## Proteins secreted by Leishmania tropica promastigotes into serum-free culture medium

Leishmania tropica causes anthroponotic cutaneous leishmaniasis in the Middle East, North Africa and parts of Asia. Promastigotes were grown for six days in a chemically defined medium without serum or proteins. The conditioned medium was cleared of parasites, concentrated and dialysed to collect excreted and secreted proteins, which were identified by gel-band LC-MS/MS.

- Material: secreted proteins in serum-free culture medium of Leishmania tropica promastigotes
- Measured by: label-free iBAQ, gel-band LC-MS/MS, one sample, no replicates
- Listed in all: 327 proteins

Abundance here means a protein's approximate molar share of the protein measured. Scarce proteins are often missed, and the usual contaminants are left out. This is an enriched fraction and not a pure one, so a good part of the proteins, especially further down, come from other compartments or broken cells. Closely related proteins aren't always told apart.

rank,id,protein,share (%)
1,Q9GP00,Nucleoside diphosphate kinase,18
2,CYPA,Peptidyl-prolyl cis-trans isomerase,13
3,Q71S89,Superoxide dismutase,5.2
4,Pxn2,Peroxidoxin 2,4.8
5,P21148,Tubulin beta chain,4.2
6,FeSODB2,Superoxide dismutase,4.1
7,A4H727,Tubulin alpha chain,3.9
8,A4ICA5,Putative histidine secretory acid phosphatase,2.9
9,SMP-3,Putative small myristoylated protein-3,2.3
10,A4HSP4,Histone H4,2
11,LMJF_16_1310,Cytochrome c,2
12,UB-EP52,Ubiquitin-ribosomal protein eL40 fusion protein,1.9
13,Q4Q0A9,Putative histidine secretory acid phosphatase,1.9
14,SMP-1,Putative small myristoylated protein-1,1.6
15,Q4QFI3,Histone H4,1.5
16,A4I058,"Endoribonuclease L-PSP (Pb5), putative",1.5
17,O00912,Histone H4,1.2
18,META1,Infective insect stage-specific protein,1.1
19,Q4QDL6,Histone H2B,1
20,LMJF_18_1640,Paraflagellar rod component,0.97
21,E9BPW4,Heat shock protein 83-1,0.89
22,Q4Q349,P25-alpha,0.79
23,Q4Q9A5,Putative 40S ribosomal protein S16,0.65
24,Q4Q7Y4,Putative heat-shock protein hsp70,0.64
25,gp63,Leishmanolysin,0.62
26,Q4JI42,Promastigote surface antigen,0.6
27,Q4QJ67,Peptidyl-prolyl cis-trans isomerase,0.57
28,E9ARD0,Elongation factor 1-alpha,0.56
29,E9B701,Putative glycine cleavage system H protein,0.51
30,LMJF_24_0850,Triosephosphate isomerase,0.51
31,A4HYX1,"Calpain-like cysteine peptidase, putative",0.51
32,A4HW62,Enolase,0.5
33,Q4QHC9,Putative nuclear transport factor 2,0.45
34,Q4QAA9,Putative 60S ribosomal protein L12,0.44
35,E9AES2,Putative aldose 1-epimerase,0.4
36,mspC,Leishmanolysin,0.37
37,MIF2,Macrophage migration inhibitory factor-like protein,0.36
38,A4I6Z4,Prostaglandin f2-alpha synthase,0.35
39,A4HIL9,Paraflagellar rod component,0.33
40,E9BH82,"3-hydroxy-3-methylglutaryl-CoA synthase, putative",0.32
41,A4HS12,Uncharacterized protein,0.3
42,A4ICW8,Elongation factor 2,0.3
43,LMXM_25_0720,Eukaryotic translation initiation factor 5A,0.29
44,Q4QA45,"Putative RNA-binding protein, UPB2",0.29
45,Q9N856,Surface antigen-like protein,0.29
46,A4I1D2,Peptidyl-prolyl cis-trans isomerase,0.28
47,A7LIU4,Pyruvate kinase,0.28
48,PSA-2,Surface antigen P2,0.28
49,A4I5W4,Uncharacterized protein,0.27
50,A4HS26,Putative beta-fructofuranosidase,0.27
51,Q9NGK2,40S ribosomal protein S24,0.27
52,A4I1P9,"Putative 2,4-dihydroxyhept-2-ene-1,7-dioic acid aldolase",0.26
53,Q4Q424,Peptidyl-prolyl cis-trans isomerase,0.26
54,LbrM01_V2.0740,Probable eukaryotic initiation factor 4A,0.26
55,HSP70.1,"Heat shock 70-related protein 1, mitochondrial",0.24
56,E9ALD8,40S ribosomal protein S19-like protein,0.24
57,A4I9I3,Malate dehydrogenase,0.22
58,Q9GNC1,Probable ubiquitin-conjugating enzyme e2-17 kDa,0.22
59,A4I421,Malate dehydrogenase,0.2
60,Q4Q7Y7,Activated protein kinase c receptor,0.17
61,E9BDN2,Aconitate hydratase,0.17
62,Q4Q5J4,60S ribosomal protein L18a,0.17
63,E9BM56,RNA-binding protein 42 (RNA-binding motif protein 42),0.16
64,icp,Inhibitor of cysteine peptidase,0.16
65,A0A173DUZ9,Thiol-specific antioxidant,0.15
66,RPS25,Small ribosomal subunit protein eS25,0.13
67,KMP-11C,Kinetoplastid membrane protein 11C,0.13
68,E9BTY1,"Membrane-bound acid phosphatase 2, putative",0.12
69,RPL14,Large ribosomal subunit protein eL14,0.12
70,Q4Q1X7,"40S ribosomal protein S10, putative",0.11
71,Q4QFZ6,Ubiquitin-conjugating enzyme-like protein,0.11
72,A4I8S7,Uncharacterized protein,0.11
73,E9AFE7,"Cystathione gamma lyase, putative",0.1
74,Q4Q271,Stress-inducible protein STI1 homolog,0.1
75,Q4QEI9,Elongation factor 1-alpha,0.1
76,LMXM_34_3840,Proteasome subunit beta type,0.1
77,A4I5C0,"Adenosine kinase, putative",0.1
78,Q4Q8H1,40S ribosomal protein S14,0.098
79,Q4QCE1,Putative 60S Ribosomal protein L36,0.098
80,LMJF_02_0550,Uncharacterized protein,0.093
81,A4ID08,Eukaryotic translation initiation factor 3 subunit I,0.088
82,Q4QF32,Putative ribosomal protein S6,0.085
83,RPS6,Small ribosomal subunit protein eS6,0.083
84,A4HXD8,Uncharacterized protein,0.082
85,LMJF_21_1700,Proteasome subunit alpha type,0.08
86,A4I4A3,Cofilin-like protein,0.08
87,E9ACW0,Putative heat shock protein DNAJ,0.08
88,A4HEM2,Putative 60S ribosomal protein L7,0.079
89,A4I0C0,3-ketoacyl-CoA thiolase-like protein,0.078
90,Q4QJF1,ATPase alpha subunit,0.076
91,E9ALE1,RRM domain-containing protein,0.075
92,RPS8A,Small ribosomal subunit protein eS8,0.075
93,LINJ_11_0640,Putative aminopeptidase,0.074
94,Q4QJ20,Putative 60S ribosomal protein L23a,0.074
95,Q9GRN1,Uncharacterized protein L8530.05,0.074
96,A4I1Z8,"Protein disulfide isomerase, putative",0.072
97,Q27679,Adenine phosphoribosyltransferase,0.071
98,E9AHJ2,Putative paraflagellar rod protein 1D,0.068
99,Q9XTP3,Putative beta-fructofuranosidase,0.068
100,PYK,Pyruvate kinase,0.067
101,Q4Q413,Macrophage migration inhibitory factor-like protein,0.064
102,Q4QH45,14-3-3 protein II,0.063
103,K7PPB5,Cysteine protease,0.062
104,Q4Q276,Uncharacterized protein,0.062
105,Q4QA41,Scd6-like Sm domain containing protein,0.062
106,A4HUK1,Peptidylprolyl isomerase,0.061
107,Q4QIP1,Putative 60S ribosomal protein L7a,0.061
108,E9B665,"60S ribosomal protein L5, putative",0.06
109,Q4Q4A0,Putative 40S ribosomal protein S3,0.059
110,Q4QEM2,Paraflagellar rod protein 2C,0.059
111,Q4Q1Y2,Putative 40S ribosomal protein S18,0.059
112,LMJF_35_0640,Beta-fructofuranosidase-like protein,0.058
113,A4HXP7,Activator of Hsp90 ATPase AHSA1-like N-terminal domain-containing protein,0.057
114,Q4Q5Y0,Putative ADP-ribosylation factor,0.057
115,Q4Q504,Putative ribosomal protein L27,0.056
116,P36889,Adenosylhomocysteinase,0.056
117,A4I2Y7,"Glycosomal phosphoenolpyruvate carboxykinase, putative",0.055
118,LMJF_11_0630,Putative aminopeptidase,0.055
119,E9AST7,Proteasome subunit beta type,0.055
120,E9AK98,Putative RNA-binding protein,0.054
121,LMJF_03_0200,Putative delta-1-pyrroline-5-carboxylate dehydrogenase,0.054
122,A4HWS2,Protein tyrosine phosphatase-like protein,0.053
123,E9AFW0,Proteasome subunit alpha type,0.053
124,Q4Q6Z5,Glyceraldehyde-3-phosphate dehydrogenase,0.052
125,Q4QBH2,Peroxidoxin,0.051
126,E9B7W6,"Elongation initiation factor 2 alpha subunit, putative",0.051
127,C9EF60,Oligopeptidase B,0.05
128,A4HUD9,Mitochondrial isocitrate dehydrogenase,0.05
129,A4HFK0,Putative small GTP-binding protein Rab1,0.048
130,E9AGQ5,Putative heat shock protein,0.047
131,Q4QC91,Putative 60S ribosomal protein L9,0.047
132,LMJF_05_0900,Surface antigen-like protein,0.045
133,E9AE09,Nodulin-like domain-containing protein,0.044
134,Q4Q557,CSN8/PSMD8/EIF3K domain-containing protein,0.043
135,E9B993,Splicing factor ptsr1-like protein,0.043
136,A4I7P2,"RNA binding protein, putative",0.042
137,asat,Aspartate aminotransferase,0.041
138,Q4QEX4,Putative 60S ribosomal protein L21,0.04
139,A4HMZ0,Putative cystathione gamma lyase,0.04
140,Q4QFX2,Putative inosine-guanine nucleoside hydrolase,0.039
141,E9ADF9,Putative glycosomal phosphoenolpyruvate carboxykinase,0.039
142,Q4QH98,Putative rab1 small GTP-binding protein,0.038
143,A4IDH5,"Chaperonin HSP60, mitochondrial",0.038
144,E9AUV8,Putative aminoacylase,0.038
145,LMJF_35_2350,Putative aminopeptidase P,0.037
146,Q4Q8G4,Putative ribosomal protein S20,0.036
147,LMXM_32_0312,Heat shock protein 83-1,0.035
148,A4I7Q0,PTBP1-like RNA recognition motif 2 domain-containing protein,0.035
149,A4I7K4,"ATP-dependent RNA helicase, putative",0.035
150,A4HUD1,Uncharacterized protein,0.035
151,A4HSL8,"Dipeptidyl-peptidase III, putative",0.035
152,Q4QC11,60S ribosomal protein L32,0.034
153,A0A088S198,Heat shock protein 83,0.034
154,E9AXJ7,ATP synthase subunit beta,0.034
155,A0A1E1ISN0,Putative cystathionine beta-synthase,0.034
156,A4I0C2,Acetyl-coenzyme A synthetase,0.033
157,A4HU23,Uncharacterized protein,0.033
158,Q4QGU1,Proteasome subunit beta type,0.033
159,A4HUE7,"Folate/biopterin transporter, putative",0.032
160,LMJF_31_1070,Biotin/lipoate protein ligase-like protein,0.031
161,Q4QAI0,Putative IgE-dependent histamine-releasing factor,0.031
162,LMXM_32_1610,Putative peptidase M20/M25/M40,0.031
163,E9B6Q7,"60S ribosomal protein L23, putative",0.03
164,E9ACQ0,Surface antigen-like protein,0.03
165,A0A1E1IW37,"40S ribosomal protein S11, putative",0.03
166,Q4QFF2,"Putative ribonucleoprotein p18, mitochondrial",0.03
167,Q963A7,Co-chaperonin CPN10,0.029
168,A4HVQ1,40S ribosomal protein S4,0.029
169,A4HUH5,Flagellar glycoprotein-like protein,0.029
170,Q4QHL3,Putative ribosomal protein l35a,0.029
171,E9B201,Succinyl-diaminopimelate desuccinylase-like protein,0.029
172,LMJF_27_1730,BAR domain-containing protein,0.028
173,A4HU27,MSP domain-containing protein,0.028
174,Q9N9V3,Putative ribosomal protein L10,0.028
175,Q4Q956,Prefoldin subunit 3,0.028
176,E9BCS9,Transaldolase,0.028
177,LINJ_29_1600,Nodulin-like domain-containing protein,0.028
178,A4IAX3,"Proteasome activator protein pa26, putative",0.027
179,A4I6N8,Putative N-acyl-L-amino acid amidohydrolase,0.027
180,Q4QC67,Putative R-SNARE protein,0.027
181,LMJF_26_1960,Flagellar attachment zone protein 1 conserved domain-containing protein,0.026
182,Q4QJK0,Putative small GTP-binding protein,0.026
183,Q6IMM3,ADP-ribosylation factor 1,0.025
184,A4I3R9,Putative zinc transporter,0.025
185,Q4QDF8,Putative histone H3 variant,0.025
186,A4I0S4,Triosephosphate isomerase,0.025
187,Q4QDF0,Glycosomal malate dehydrogenase,0.025
188,E9AHQ2,Succinyl-CoA:3-ketoacid-coenzyme A transferase,0.024
189,LMJF_29_1070,Putative ribosomal protein L1a,0.024
190,CGC21_32100,"Thimet oligopeptidase, putative",0.024
191,LDBPK_366770,"Histidine secretory acid phosphatase, putative",0.023
192,O43992,Small ribosomal subunit protein uS5,0.023
193,Q4QHU7,Oligopeptidase b,0.022
194,LmjF.35.0400,Small ribosomal subunit protein eS1,0.022
195,E9AMQ7,Phosphoglycerate mutase family protein,0.021
196,Q9NED4,Putative ubiquitin-conjugating enzyme e2,0.021
197,E9B602,"Short chain dehydrogenase, putative",0.021
198,A4IDG8,Phosphomannomutase,0.021
199,LMXM_04_0580,Putative spermidine synthase,0.02
200,A4HX33,Sm domain-containing protein,0.02
201,E9AE96,Nucleosome assembly protein,0.02
202,E9B9B9,Peptide methionine sulfoxide reductase-like,0.02
203,Q4Q2Y8,Ubiquitin-like protein,0.019
204,E9AGU0,Phosphoglycerate kinase,0.019
205,LMJF_31_0560,Mevalonate kinase,0.019
206,A4I2T4,"Arginyl-tRNA synthetase, putative",0.019
207,LMXM_27_0670,Putative amino acid permease,0.019
208,A4I512,"2-hydroxy-3-oxopropionate reductase, putative",0.018
209,E9BDS9,UDP-glucose pyrophosphorylase,0.017
210,A4I8P2,Thiol-dependent reductase 1,0.017
211,A4I996,"Aminopeptidase, putative",0.017
212,A4HHL6,Rab GDP dissociation inhibitor,0.017
213,E9AHK3,S-adenosylmethionine synthase,0.017
214,LMJF_12_0850,Putative surface antigen protein 2,0.017
215,LIP,Large ribosomal subunit protein P2,0.017
216,A0A1E1IRP4,DNA/RNA-binding protein Alba-like domain-containing protein,0.017
217,A4I6P8,"Vacuolar-type proton translocating pyrophosphatase 1, putative",0.016
218,A4HWJ8,60S ribosomal protein L6,0.016
219,CGC21_17635,GDP-mannose pyrophosphorylase,0.016
220,Q4Q0M2,Putative phosphoribosylpyrophosphate synthetase,0.016
221,E9ALH7,Putative 60S ribosomal protein L13,0.016
222,LMJF_32_0750,Putative RNA binding protein,0.015
223,LINJ_24_2150,Transketolase,0.015
224,Q4QHC3,Putative small GTP-binding protein Rab11,0.015
225,Q4QDK0,ATP/ADP translocase,0.015
226,A4IDT2,Uncharacterized protein,0.014
227,LMJF_13_0160,Cyclic nucleotide-binding domain-containing protein,0.014
228,LMJF_15_1450,Proliferating cell nuclear antigen,0.014
229,LMJF_26_1570,Putative thimet oligopeptidase,0.014
230,E9BUB1,"Glycyl tRNA synthetase, putative",0.013
231,A4ID83,Succinate-CoA ligase subunit beta,0.013
232,E9ASP5,Putative 40S ribosomal protein S9,0.013
233,Q18L52,Phosphogluconate dehydrogenase,0.013
234,Q4Q3H3,Putative eukaryotic translation initiation factor 5,0.013
235,E9AT12,Glyceraldehyde-3-phosphate dehydrogenase,0.013
236,Q4Q9C8,protein disulfide-isomerase,0.013
237,A4HSQ0,"ATP-binding cassette protein subfamily G, member 1",0.012
238,A4HYD4,Uncharacterized protein,0.012
239,Q4QIQ9,Putative ATP-dependent DEAD/H RNA helicase,0.012
240,Q9NJI5,Hypoxanthine-guanine phosphoribosyltransferase,0.011
241,E9B6R4,"T-complex protein 1, eta subunit, putative",0.011
242,A4ICV5,"Proteasome beta 2 subunit, putative",0.011
243,E9B9M3,"Vesicle-associated membrane protein, putative",0.011
244,A4HYS3,"Vesicle-fusing ATPase, putative",0.01
245,LMXM_02_0550,Uncharacterized protein,0.01
246,A4HRG4,"Ribosomal protein S7, putative",0.01
247,Q9BHZ6,Elongation factor-1 gamma,0.01
248,LMXM_04_0190,Surface antigen-like protein,0.0097
249,LMJF_18_0510,Aconitate hydratase,0.0096
250,LMJF_05_0960,Putative dipeptidyl-peptidase III,0.0096
251,CGC21_28665,"Aminopeptidase, putative",0.0091
252,Q4QIC2,Putative small ubiquitin protein,0.0089
253,LMJF_29_1310,Putative carnitine/choline acetyltransferase,0.0089
254,Q4Q1W2,Putative short chain 3-hydroxyacyl-CoA dehydrogenase,0.0087
255,E9BF34,NTF2 domain-containing protein,0.0086
256,LMJF_24_2060,Transketolase,0.0085
257,Q4Q055,Putative eukaryotic translation initiation factor 3 subunit 8,0.0085
258,Q4Q3L7,Small nuclear ribonucleoprotein SmD2,0.0085
259,Q4QEP9,Putative delta-coat protein,0.0084
260,A4HTI3,"Mitochondrial associated ribonuclease, putative",0.0084
261,A4HC34,Proteasome subunit alpha type,0.0084
262,E9AEW4,Putative threonyl-tRNA synthetase,0.0081
263,Q4QC87,T-complex protein 1 subunit delta,0.0081
264,A4HK82,Putative chaperonin containing t-complex protein,0.0078
265,A4HYZ4,Phosphatase-like protein,0.0076
266,Q4Q5T1,Uncharacterized protein,0.0076
267,A4HWZ0,Sucrose-phosphate synthase-like protein,0.0076
268,LMJF_36_0310,Putative dolicholphosphate-mannose synthase,0.0075
269,E9B3B0,Putative chaperonin alpha subunit,0.007
270,E9AGG9,Promastigote surface antigen-2,0.0069
271,LMJF_31_0440,Putative cytoskeleton-associated protein CAP5.5,0.0068
272,Q4QGS2,Putative proteasome regulatory ATPase subunittcc1l8.3,0.0067
273,LMJF_04_0190,Surface antigen-like protein,0.0066
274,E9BIA9,MRH domain-containing protein,0.0065
275,LMJF_12_0740,Putative surface antigen protein,0.0064
276,Q4QEJ8,Uncharacterized protein,0.0063
277,LMJF_34_2820,Regulatory subunit of protein kinase a-like protein,0.0058
278,Q25327,Membrane-bound acid phosphatase,0.0058
279,Q4QHR7,Putative eukaryotic translation initiation factor 2 subunit,0.0056
280,A4I9P1,Elongation factor 1-beta,0.0055
281,LmjF.01.0770,Probable eukaryotic initiation factor 4A,0.0054
282,E9AHU1,Putative proteophosphoglycan ppg3,0.0054
283,LmjF11.0700,ATPase ASNA1 homolog,0.0052
284,F0V663,Uncharacterized protein orf1,0.005
285,LMJF_13_0090,"Metallo-peptidase, Clan MA(E), family 32",0.0049
286,E9BPH9,Uncharacterized protein,0.0048
287,A4HXZ5,Putative prolyl-tRNA synthetase,0.0045
288,Q4QF95,"Putative ATP-binding cassette protein subfamily G,member 4",0.0044
289,E9BC22,Serine hydroxymethyltransferase,0.0043
290,A4I7R1,Uncharacterized protein,0.0042
291,LMJF_22_1540,Alanine--tRNA ligase,0.004
292,Q4JHN0,Stress-induced protein 1,0.0039
293,A4HXM8,Diphosphomevalonate decarboxylase,0.0039
294,Q27680,Phosphoribosylpyrophosphate synthetase,0.0038
295,E9BF75,"Methionyl-tRNA synthetase, putative",0.0037
296,Q4QBU9,tRNA-binding domain-containing protein,0.0037
297,A4H515,Uncharacterized protein,0.0037
298,LMJF_36_6750,Putative prolyl oligopeptidase,0.0035
299,Q4QIC8,Uncharacterized protein,0.0034
300,LMJF_11_1160,Sec16 Sec23-binding domain-containing protein,0.0034
301,E9BET8,Coatomer subunit beta,0.0032
302,A4HX05,Stealth protein CR3 conserved region 3 domain-containing protein,0.0031
303,Q4Q838,Putative glycosomal membrane protein,0.003
304,E9BPJ0,"Heat shock protein, putative",0.003
305,E9AJB9,"Poly(A) export protein, putative",0.0029
306,LMXM_34_0640,Beta-fructofuranosidase-like protein,0.0028
307,Q4QH56,Proteasome subunit alpha type,0.0025
308,Q4QE62,Putative translation initiation factor,0.0023
309,A4I6S2,Proteophosphoglycan ppg4,0.0022
310,Q4QDK4,Membrane-associated protein,0.0021
311,E9BSZ7,Hsp70 family protein,0.0021
312,Q4QEL9,Putative kinesin,0.0021
313,A4I633,Uncharacterized protein,0.002
314,LMJF_27_1310,Putative arginyl-tRNA synthetase,0.002
315,A4HIP7,Putative valyl-tRNA synthetase,0.002
316,LINJ_07_0970,Uncharacterized protein,0.0019
317,LMJF_07_0820,Uncharacterized protein,0.0017
318,E9BRZ5,"NADH-dependent fumarate reductase, putative",0.0013
319,E9BL28,"GTP-binding protein, putative",0.0013
320,Q4Q8L4,VPS37 C-terminal domain-containing protein,0.0013
321,E9B234,Putative p-nitrophenylphosphatase,0.0012
322,A4IBK1,Putative ATP-dependent RNA helicase,0.00094
323,LMJF_29_2190,Membrane-associated protein,0.00094
324,E9BCP9,"Fucose kinase, putative",0.0008
325,Q4Q893,Putative proteasome regulatory non-ATP-ase subunit 2,0.00056
326,Q4Q9Z6,Putative dynein heavy chain,0.0003
327,A4IE18,Uncharacterized protein,0.00021

Nucleoside diphosphate kinase and cyclophilin lead, followed by two superoxide dismutases and peroxidoxin 2, giving antioxidant enzymes a prominent place. Histidine secretory acid phosphatases, META1, GP63 leishmanolysin and promastigote surface antigens represent classic secreted and surface factors. Histones, ribosomal proteins and cytochrome c are intracellular and may come from vesicles or lysed parasites.